== TG 16:0_16:0_20:5 ==

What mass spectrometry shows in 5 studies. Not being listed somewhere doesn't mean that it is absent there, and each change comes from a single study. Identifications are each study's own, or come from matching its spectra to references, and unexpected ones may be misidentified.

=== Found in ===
• skeletal muscle (Danio rerio) — 1 study
• whole body (Haemonchus contortus) — 1 study
• adipocyte spheroids (Homo sapiens) — 1 study
• liver (Mus musculus) — 1 study
• bone marrow-derived macrophages (Mus musculus) — 1 study

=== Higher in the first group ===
• bone marrow-derived macrophages from mice; LPS plus IFNγ vs untreated: 10x (n=4)